Proteins of ring-stage Plasmodium falciparum 3D7 isolated from cultured human red blood cells [1-180 of 2524]

Plasmodium falciparum, the parasite behind most malaria deaths, multiplies inside human red blood cells, passing through ring, trophozoite and schizont stages in each cycle. Here cultures of the 3D7 reference strain were tightly synchronised and harvested at the early ring stage. The parasites were released from their host cells with saponin, which permeabilises the red cell membrane, and the pelleted material was measured by data-independent acquisition mass spectrometry against a library covering both parasite and human proteins.

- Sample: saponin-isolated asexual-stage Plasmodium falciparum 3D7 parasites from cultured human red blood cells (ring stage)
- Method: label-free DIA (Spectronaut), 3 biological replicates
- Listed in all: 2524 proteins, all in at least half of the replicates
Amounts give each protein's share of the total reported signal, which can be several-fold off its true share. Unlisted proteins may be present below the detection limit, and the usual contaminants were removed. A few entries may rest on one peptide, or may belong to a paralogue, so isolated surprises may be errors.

- PF3D7_0320900 (histone H2A.Z) [transcript=PF3D7_0320900.1] from Plasmodium falciparum — 11%
- PF3D7_1105100 (histone H2B) [transcript=PF3D7_1105100.1] from Plasmodium falciparum — 7%
- SLC4A1 (Band 3 anion transport protein) [P02730] from Homo sapiens — 6.7%
- PF3D7_0610400 (histone H3) [transcript=PF3D7_0610400.1] from Plasmodium falciparum — 4.6%
- PF3D7_0714000 (histone H2B variant) [transcript=PF3D7_0714000.1] from Plasmodium falciparum — 4.6%
- SPTB (Spectrin beta chain, erythrocytic) [P11277] from Homo sapiens — 2.7%
- SLC2A1 (Solute carrier family 2, facilitated glucose transporter member 1) [P11166] from Homo sapiens — 1.6%
- HSPA8 (Heat shock cognate 71 kDa protein) [P11142] from Homo sapiens — 1.5%
- ANK1 (Ankyrin-1) [P16157] from Homo sapiens — 1.4%
- PF3D7_0617800 (histone H2A) [transcript=PF3D7_0617800.1] from Plasmodium falciparum — 1.4%
- ACTB (Actin, cytoplasmic 1) [P60709] from Homo sapiens — 1.4%
- PF3D7_1465300 (ribonuclease Z, putative) [transcript=PF3D7_1465300.1] from Plasmodium falciparum — 1.1%
- PF3D7_1351700 (inner membrane complex protein 1f, putative) [transcript=PF3D7_1351700.1] from Plasmodium falciparum — 1%
- STOM (Stomatin) [P27105] from Homo sapiens — 0.97%
- SPTA1 (Spectrin alpha chain, erythrocytic 1) [P02549] from Homo sapiens — 0.94%
- PF3D7_1309800 (conserved protein, unknown function) [transcript=PF3D7_1309800.1] from Plasmodium falciparum — 0.84%
- PF3D7_1462800 (glyceraldehyde-3-phosphate dehydrogenase) [transcript=PF3D7_1462800.1] from Plasmodium falciparum — 0.81%
- PF3D7_0827900 (protein disulfide isomerase) [transcript=PF3D7_0827900.1] from Plasmodium falciparum — 0.77%
- PF3D7_1108600 (endoplasmic reticulum-resident calcium binding protein) [transcript=PF3D7_1108600.1] from Plasmodium falciparum — 0.75%
- PF3D7_1105000 (histone H4) [transcript=PF3D7_1105000.1] from Plasmodium falciparum — 0.74%
- PF3D7_0917900 (heat shock protein 70) [transcript=PF3D7_0917900.1] from Plasmodium falciparum — 0.73%
- PF3D7_0930300 (merozoite surface protein 1) [transcript=PF3D7_0930300.1] from Plasmodium falciparum — 0.72%
- EEF1A1/EEF1A1P5 (Elongation factor 1-alpha 1) [P68104] from Homo sapiens — 0.69%
- EPB42 (Protein 4.2) [P16452] from Homo sapiens — 0.56%
- ANK2 (Ankyrin-2) [Q01484] from Homo sapiens — 0.55%
- EPB41 (Protein 4.1) [P11171] from Homo sapiens — 0.54%
- PF3D7_0501600 (rhoptry-associated protein 2) [transcript=PF3D7_0501600.1] from Plasmodium falciparum — 0.54%
- PF3D7_0818900 (heat shock protein 70) [transcript=PF3D7_0818900.1] from Plasmodium falciparum — 0.53%
- PF3D7_0202500 (early transcribed membrane protein 2) [transcript=PF3D7_0202500.1] from Plasmodium falciparum — 0.49%
- PF3D7_0617900 (histone H3 variant) [transcript=PF3D7_0617900.1] from Plasmodium falciparum — 0.42%
- PF3D7_1222300 (endoplasmin, putative) [transcript=PF3D7_1222300.1] from Plasmodium falciparum — 0.41%
- PF3D7_0708400 (heat shock protein 90) [transcript=PF3D7_0708400.1] from Plasmodium falciparum — 0.41%
- DMTN (Dematin) [Q08495] from Homo sapiens — 0.37%
- PF3D7_0919000 (nucleosome assembly protein) [transcript=PF3D7_0919000.1] from Plasmodium falciparum — 0.37%
- PF3D7_1006200 (DNA/RNA-binding protein Alba 3) [transcript=PF3D7_1006200.1] from Plasmodium falciparum — 0.37%
- PF3D7_1471100 (exported protein 2) [transcript=PF3D7_1471100.1] from Plasmodium falciparum — 0.36%
- UBB (Polyubiquitin-B) [B4DV12] from Homo sapiens — 0.35%
- PF3D7_1246200 (actin I) [transcript=PF3D7_1246200.1] from Plasmodium falciparum — 0.35%
- PF3D7_0517000 (60S ribosomal protein L12, putative) [transcript=PF3D7_0517000.1] from Plasmodium falciparum — 0.35%
- PF3D7_1006800 (single-strand telomeric DNA-binding protein GBP2, putative) [transcript=PF3D7_1006800.1] from Plasmodium falciparum — 0.32%
- PF3D7_1117700 (GTP-binding nuclear protein RAN/TC4) [transcript=PF3D7_1117700.1] from Plasmodium falciparum — 0.32%
- PF3D7_0525800 (inner membrane complex protein 1g, putative) [transcript=PF3D7_0525800.1] from Plasmodium falciparum — 0.31%
- PF3D7_1410400 (rhoptry-associated protein 1) [transcript=PF3D7_1410400.1] from Plasmodium falciparum — 0.28%
- PF3D7_1343000 (phosphoethanolamine N-methyltransferase) [transcript=PF3D7_1343000.1] from Plasmodium falciparum — 0.27%
- PF3D7_0814200 (DNA/RNA-binding protein Alba 1) [transcript=PF3D7_0814200.1] from Plasmodium falciparum — 0.26%
- PF3D7_1364400 (conserved Plasmodium protein, unknown function) [transcript=PF3D7_1364400.1] from Plasmodium falciparum — 0.26%
- PF3D7_0423700 (early transcribed membrane protein 4) [transcript=PF3D7_0423700.1] from Plasmodium falciparum — 0.25%
- PF3D7_1352500 (thioredoxin-related protein, putative) [transcript=PF3D7_1352500.1] from Plasmodium falciparum — 0.25%
- PF3D7_1203700 (nucleosome assembly protein) [transcript=PF3D7_1203700.1] from Plasmodium falciparum — 0.24%
- PF3D7_0818200 (14-3-3 protein) [transcript=PF3D7_0818200.1] from Plasmodium falciparum — 0.23%
- PF3D7_1466100 (protein phosphatase containing kelch-like domains) [transcript=PF3D7_1466100.1] from Plasmodium falciparum — 0.23%
- PF3D7_1237700 (conserved protein, unknown function) [transcript=PF3D7_1237700.1] from Plasmodium falciparum — 0.23%
- PF3D7_0102200 (ring-infected erythrocyte surface antigen) [transcript=PF3D7_0102200.1] from Plasmodium falciparum — 0.22%
- PF3D7_1003600 (inner membrane complex protein 1c, putative) [transcript=PF3D7_1003600.1] from Plasmodium falciparum — 0.22%
- ADD2 (Beta-adducin) [P35612] from Homo sapiens — 0.21%
- PF3D7_0517300 (serine/arginine-rich splicing factor 1) [transcript=PF3D7_0517300.1] from Plasmodium falciparum — 0.21%
- PF3D7_0317600 (40S ribosomal protein S11, putative) [transcript=PF3D7_0317600.1] from Plasmodium falciparum — 0.21%
- PF3D7_1401400 (early transcribed membrane protein 14.1) [transcript=PF3D7_1401400.1] from Plasmodium falciparum — 0.2%
- PF3D7_1134000 (heat shock protein 70) [transcript=PF3D7_1134000.1] from Plasmodium falciparum — 0.2%
- PF3D7_1144900 (ras-related protein Rab-6) [transcript=PF3D7_1144900.1] from Plasmodium falciparum — 0.2%
- PF3D7_1408100 (plasmepsin III) [transcript=PF3D7_1408100.1] from Plasmodium falciparum — 0.19%
- PF3D7_1130200 (60S ribosomal protein P0) [transcript=PF3D7_1130200.1] from Plasmodium falciparum — 0.19%
- ALOX12 (Polyunsaturated fatty acid lipoxygenase ALOX12) [P18054] from Homo sapiens — 0.19%
- TMOD1 (Tropomodulin-1) [P28289] from Homo sapiens — 0.19%
- PF3D7_1116800 (heat shock protein 101) [transcript=PF3D7_1116800.1] from Plasmodium falciparum — 0.19%
- PF3D7_0501500 (rhoptry-associated protein 3) [transcript=PF3D7_0501500.1] from Plasmodium falciparum — 0.18%
- PF3D7_1242700 (40S ribosomal protein S17, putative) [transcript=PF3D7_1242700.1] from Plasmodium falciparum — 0.18%
- PF3D7_0922200 (S-adenosylmethionine synthetase) [transcript=PF3D7_0922200.1] from Plasmodium falciparum — 0.18%
- LDLRAD4 (Low-density lipoprotein receptor class A domain-containing protein 4) [O15165] from Homo sapiens — 0.17%
- GGACT (Gamma-glutamylaminecyclotransferase) [Q9BVM4] from Homo sapiens — 0.17%
- PF3D7_1202900 (high mobility group protein B1) [transcript=PF3D7_1202900.1] from Plasmodium falciparum — 0.17%
- SHOC2 (Leucine-rich repeat protein SHOC-2) [Q9UQ13] from Homo sapiens — 0.17%
- PF3D7_0316600 (formate-nitrite transporter) [transcript=PF3D7_0316600.1] from Plasmodium falciparum — 0.17%
- PF3D7_1027800 (60S ribosomal protein L3) [transcript=PF3D7_1027800.1] from Plasmodium falciparum — 0.17%
- PF3D7_0209800 (ATP-dependent RNA helicase UAP56) [transcript=PF3D7_0209800.1] from Plasmodium falciparum — 0.16%
- PF3D7_0501300 (skeleton-binding protein 1) [transcript=PF3D7_0501300.1] from Plasmodium falciparum — 0.16%
- PF3D7_0831700 (heat shock protein 70) [transcript=PF3D7_0831700.1] from Plasmodium falciparum — 0.16%
- RAN (GTP-binding nuclear protein Ran) [P62826] from Homo sapiens — 0.16%
- RAB6A (Ras-related protein Rab-6A) [P20340] from Homo sapiens — 0.15%
- PF3D7_0307200 (60S ribosomal protein L7, putative) [transcript=PF3D7_0307200.1] from Plasmodium falciparum — 0.15%
- YWHAE (14-3-3 protein epsilon) [P62258] from Homo sapiens — 0.15%
- PF3D7_1211800 (polyubiquitin) [transcript=PF3D7_1211800.1] from Plasmodium falciparum — 0.15%
- MIS18A (Protein Mis18-alpha) [Q9NYP9] from Homo sapiens — 0.15%
- PF3D7_1246400 (myosin A tail domain interacting protein) [transcript=PF3D7_1246400.1] from Plasmodium falciparum — 0.14%
- PF3D7_1442100 (replication factor A protein 3, putative) [transcript=PF3D7_1442100.1] from Plasmodium falciparum — 0.14%
- PF3D7_0422400 (40S ribosomal protein S19) [transcript=PF3D7_0422400.1] from Plasmodium falciparum — 0.14%
- PF3D7_1008900 (adenylate kinase) [transcript=PF3D7_1008900.1] from Plasmodium falciparum — 0.14%
- PF3D7_1015600 (heat shock protein 60) [transcript=PF3D7_1015600.1] from Plasmodium falciparum — 0.14%
- PF3D7_1325100 (phosphoribosylpyrophosphate synthetase) [transcript=PF3D7_1325100.1] from Plasmodium falciparum — 0.14%
- CAPN1 (Calpain-1 catalytic subunit) [P07384] from Homo sapiens — 0.14%
- PF3D7_1310700 (RNA-binding protein, putative) [transcript=PF3D7_1310700.1] from Plasmodium falciparum — 0.14%
- TPM3 (Tropomyosin alpha-3 chain) [P06753] from Homo sapiens — 0.14%
- PF3D7_1231100 (ras-related protein Rab-2) [transcript=PF3D7_1231100.1] from Plasmodium falciparum — 0.13%
- PF3D7_1115600 (peptidyl-prolyl cis-trans isomerase) [transcript=PF3D7_1115600.1] from Plasmodium falciparum — 0.13%
- PF3D7_1001500 (early transcribed membrane protein 10.1) [transcript=PF3D7_1001500.1] from Plasmodium falciparum — 0.13%
- PF3D7_0813300 (conserved protein, unknown function) [transcript=PF3D7_0813300.1] from Plasmodium falciparum — 0.13%
- PF3D7_0520000 (40S ribosomal protein S9, putative) [transcript=PF3D7_0520000.1] from Plasmodium falciparum — 0.13%
- PF3D7_1027300 (peroxiredoxin) [transcript=PF3D7_1027300.1] from Plasmodium falciparum — 0.13%
- PF3D7_1012400 (hypoxanthine-guanine phosphoribosyltransferase) [transcript=PF3D7_1012400.1] from Plasmodium falciparum — 0.13%
- PF3D7_1424100 (60S ribosomal protein L5, putative) [transcript=PF3D7_1424100.1] from Plasmodium falciparum — 0.13%
- ADD1 (Alpha-adducin) [P35611] from Homo sapiens — 0.13%
- PF3D7_1211600 (lysine-specific histone demethylase 1, putative) [transcript=PF3D7_1211600.1] from Plasmodium falciparum — 0.13%
- RAB10 (Ras-related protein Rab-10) [P61026] from Homo sapiens — 0.13%
- PF3D7_0935800 (cytoadherence linked asexual protein 9) [transcript=PF3D7_0935800.1] from Plasmodium falciparum — 0.12%
- PF3D7_1357000 (elongation factor 1-alpha) [transcript=PF3D7_1357000.1] from Plasmodium falciparum — 0.12%
- PF3D7_0619400 (cell division cycle protein 48 homologue, putative) [transcript=PF3D7_0619400.1] from Plasmodium falciparum — 0.12%
- PF3D7_1026800 (40S ribosomal protein S2) [transcript=PF3D7_1026800.1] from Plasmodium falciparum — 0.12%
- PF3D7_1465900 (40S ribosomal protein S3) [transcript=PF3D7_1465900.1] from Plasmodium falciparum — 0.12%
- PF3D7_0929400 (high molecular weight rhoptry protein 2) [transcript=PF3D7_0929400.1] from Plasmodium falciparum — 0.12%
- PF3D7_1010300 (succinate dehydrogenase subunit 4, putative) [transcript=PF3D7_1010300.1] from Plasmodium falciparum — 0.12%
- RAB7A (Ras-related protein Rab-7a) [P51149] from Homo sapiens — 0.12%
- PF3D7_1323100 (60S ribosomal protein L6, putative) [transcript=PF3D7_1323100.1] from Plasmodium falciparum — 0.11%
- PF3D7_1128400 (bifunctional farnesyl/geranylgeranyl diphosphate synthase) [transcript=PF3D7_1128400.1] from Plasmodium falciparum — 0.11%
- PF3D7_1451100 (elongation factor 2) [transcript=PF3D7_1451100.1] from Plasmodium falciparum — 0.11%
- PF3D7_0217500 (calcium-dependent protein kinase 1) [transcript=PF3D7_0217500.1] from Plasmodium falciparum — 0.11%
- PF3D7_1468700 (eukaryotic initiation factor 4A) [transcript=PF3D7_1468700.1] from Plasmodium falciparum — 0.11%
- PF3D7_0322000 (peptidyl-prolyl cis-trans isomerase) [transcript=PF3D7_0322000.1] from Plasmodium falciparum — 0.11%
- PF3D7_0922500 (phosphoglycerate kinase) [transcript=PF3D7_0922500.1] from Plasmodium falciparum — 0.11%
- PF3D7_0523000 (multidrug resistance protein 1) [transcript=PF3D7_0523000.1] from Plasmodium falciparum — 0.11%
- PF3D7_1126200 (40S ribosomal protein S18, putative) [transcript=PF3D7_1126200.1] from Plasmodium falciparum — 0.11%
- PF3D7_1015900 (enolase) [transcript=PF3D7_1015900.1] from Plasmodium falciparum — 0.11%
- PF3D7_0618000 (conserved Plasmodium membrane protein, unknown function) [transcript=PF3D7_0618000.1] from Plasmodium falciparum — 0.1%
- PF3D7_0826700 (receptor for activated c kinase) [transcript=PF3D7_0826700.1] from Plasmodium falciparum — 0.1%
- PF3D7_1105400 (40S ribosomal protein S4, putative) [transcript=PF3D7_1105400.1] from Plasmodium falciparum — 0.099%
- PF3D7_1324900 (L-lactate dehydrogenase) [transcript=PF3D7_1324900.1] from Plasmodium falciparum — 0.099%
- PF3D7_1248900 (26S protease regulatory subunit 8, putative) [transcript=PF3D7_1248900.1] from Plasmodium falciparum — 0.098%
- PF3D7_0507100 (60S ribosomal protein L4) [transcript=PF3D7_0507100.1] from Plasmodium falciparum — 0.098%
- PF3D7_0821800 (protein transport protein SEC61 subunit beta, putative) [transcript=PF3D7_0821800.1] from Plasmodium falciparum — 0.094%
- PF3D7_1123900 (13 kDa ribonucleoprotein-associated protein, putative) [transcript=PF3D7_1123900.1] from Plasmodium falciparum — 0.094%
- GLIPR2 (Golgi-associated plant pathogenesis-related protein 1) [Q9H4G4] from Homo sapiens — 0.093%
- PF3D7_1347500 (DNA/RNA-binding protein Alba 4) [transcript=PF3D7_1347500.1] from Plasmodium falciparum — 0.093%
- HSP90AA1 (Heat shock protein HSP 90-alpha) [P07900] from Homo sapiens — 0.093%
- PF3D7_1038000 (antigen UB05) [transcript=PF3D7_1038000.1] from Plasmodium falciparum — 0.091%
- PF3D7_1212500 (glycerol-3-phosphate 1-O-acyltransferase) [transcript=PF3D7_1212500.1] from Plasmodium falciparum — 0.09%
- PF3D7_1302800 (40S ribosomal protein S7, putative) [transcript=PF3D7_1302800.1] from Plasmodium falciparum — 0.088%
- PF3D7_0918000 (glideosome-associated protein 50) [transcript=PF3D7_0918000.1] from Plasmodium falciparum — 0.088%
- PF3D7_1116500 (folate transporter 2) [transcript=PF3D7_1116500.1] from Plasmodium falciparum — 0.087%
- PF3D7_1311800 (M1-family alanyl aminopeptidase) [transcript=PF3D7_1311800.1] from Plasmodium falciparum — 0.083%
- PF3D7_0817900 (high mobility group protein B2) [transcript=PF3D7_0817900.1] from Plasmodium falciparum — 0.082%
- HSPA1A/HSPA1B (Heat shock 70 kDa protein 1A) [P0DMV8] from Homo sapiens — 0.082%
- MPP1 (55 kDa erythrocyte membrane protein) [Q00013] from Homo sapiens — 0.078%
- PF3D7_1103100 (60S acidic ribosomal protein P1, putative) [transcript=PF3D7_1103100.1] from Plasmodium falciparum — 0.077%
- PF3D7_1008700 (tubulin beta chain) [transcript=PF3D7_1008700.1] from Plasmodium falciparum — 0.077%
- PF3D7_0813900 (40S ribosomal protein S16, putative) [transcript=PF3D7_0813900.1] from Plasmodium falciparum — 0.076%
- PF3D7_1444800 (fructose-bisphosphate aldolase) [transcript=PF3D7_1444800.1] from Plasmodium falciparum — 0.076%
- PF3D7_1002400 (transformer-2 protein homolog beta, putative) [transcript=PF3D7_1002400.1] from Plasmodium falciparum — 0.075%
- PF3D7_1358800 (40S ribosomal protein S15) [transcript=PF3D7_1358800.1] from Plasmodium falciparum — 0.075%
- PF3D7_1232100 (60 kDa chaperonin) [transcript=PF3D7_1232100.1] from Plasmodium falciparum — 0.074%
- PF3D7_1142500 (60S ribosomal protein L28) [transcript=PF3D7_1142500.1] from Plasmodium falciparum — 0.074%
- PF3D7_1222700 (glideosome-associated protein 45) [transcript=PF3D7_1222700.1] from Plasmodium falciparum — 0.074%
- PF3D7_0617200 (conserved protein, unknown function) [transcript=PF3D7_0617200.1] from Plasmodium falciparum — 0.074%
- PF3D7_1452000 (rhoptry neck protein 2) [transcript=PF3D7_1452000.1] from Plasmodium falciparum — 0.073%
- PF3D7_1344200 (heat shock protein 110, putative) [transcript=PF3D7_1344200.1] from Plasmodium falciparum — 0.073%
- PF3D7_1224300 (polyadenylate-binding protein 1, putative) [transcript=PF3D7_1224300.1] from Plasmodium falciparum — 0.072%
- PF3D7_1358700 (YOP1-like protein, putative) [transcript=PF3D7_1358700.1] from Plasmodium falciparum — 0.072%
- PF3D7_1446200 (M17 leucyl aminopeptidase) [transcript=PF3D7_1446200.1] from Plasmodium falciparum — 0.071%
- PRDX2 (Peroxiredoxin-2) [P32119] from Homo sapiens — 0.071%
- PF3D7_1252100 (rhoptry neck protein 3) [transcript=PF3D7_1252100.1] from Plasmodium falciparum — 0.071%
- RHCE/RHD (Blood group Rh(CE) polypeptide) [P18577] from Homo sapiens — 0.07%
- PF3D7_1011800 (PRE-binding protein) [transcript=PF3D7_1011800.1] from Plasmodium falciparum — 0.07%
- PF3D7_1211900 (non-SERCA-type Ca2+ -transporting P-ATPase) [transcript=PF3D7_1211900.1] from Plasmodium falciparum — 0.069%
- PF3D7_1311900 (V-type proton ATPase catalytic subunit A) [transcript=PF3D7_1311900.1] from Plasmodium falciparum — 0.069%
- PF3D7_1215300 (10 kDa chaperonin) [transcript=PF3D7_1215300.1] from Plasmodium falciparum — 0.068%
- PIP4K2A (Phosphatidylinositol 5-phosphate 4-kinase type-2 alpha) [P48426] from Homo sapiens — 0.067%
- AK1 (Adenylate kinase isoenzyme 1) [P00568] from Homo sapiens — 0.066%
- PF3D7_1441200 (60S ribosomal protein L1, putative) [transcript=PF3D7_1441200.1] from Plasmodium falciparum — 0.065%
- PF3D7_1343700 (kelch protein K13) [transcript=PF3D7_1343700.1] from Plasmodium falciparum — 0.065%
- PF3D7_1121600 (exported protein 1) [transcript=PF3D7_1121600.1] from Plasmodium falciparum — 0.065%
- PF3D7_0320700 (signal peptidase complex subunit 2) [transcript=PF3D7_0320700.1] from Plasmodium falciparum — 0.064%
- PF3D7_0313800 (conserved Plasmodium protein, unknown function) [transcript=PF3D7_0313800.1] from Plasmodium falciparum — 0.064%
- PF3D7_1144000 (40S ribosomal protein S21) [transcript=PF3D7_1144000.1] from Plasmodium falciparum — 0.063%
- PF3D7_1426100 (transcription factor BTF3, putative) [transcript=PF3D7_1426100.1] from Plasmodium falciparum — 0.061%
- PF3D7_1466300 (26S proteasome regulatory subunit RPN2, putative) [transcript=PF3D7_1466300.1] from Plasmodium falciparum — 0.061%
- PF3D7_0812400 (karyopherin alpha) [transcript=PF3D7_0812400.1] from Plasmodium falciparum — 0.061%
- PF3D7_0614500 (60S ribosomal protein L19) [transcript=PF3D7_0614500.1] from Plasmodium falciparum — 0.061%
- PF3D7_1455300 (conserved protein, unknown function) [transcript=PF3D7_1455300.1] from Plasmodium falciparum — 0.06%
- PF3D7_1342600 (myosin A) [transcript=PF3D7_1342600.1] from Plasmodium falciparum — 0.06%
- SLC14A1 (Urea transporter 1) [Q13336] from Homo sapiens — 0.059%
- PF3D7_0500800 (mature parasite-infected erythrocyte surface antigen) [transcript=PF3D7_0500800.1] from Plasmodium falciparum — 0.059%
- PF3D7_1130400 (26S protease regulatory subunit 6A, putative) [transcript=PF3D7_1130400.1] from Plasmodium falciparum — 0.059%

Parasite histones, including the variant H2A.Z, rank among the most abundant proteins, alongside chaperones, glycolytic enzymes and merozoite-derived proteins such as merozoite surface protein 1 and the rhoptry-associated proteins 1 and 2. Red cell membrane and skeleton proteins such as band 3, spectrins, ankyrin-1 and protein 4.2 are also prominent, because saponin pellets of small ring-stage parasites carry much host membrane. Host proteins therefore make up a noticeable part of this list and reflect the preparation rather than the parasite.